Title: hoe2 – Hoepel2, Drosophila melanogaster

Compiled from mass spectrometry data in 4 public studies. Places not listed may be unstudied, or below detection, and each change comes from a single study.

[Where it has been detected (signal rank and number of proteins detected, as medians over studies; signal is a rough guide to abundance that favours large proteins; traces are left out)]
head	rank 2600 of 5800 (2 studies, 2000 to 3100)
testis	rank 2800 of 5700 (1 study)
prepupa	rank 4300 of 6900 (1 study)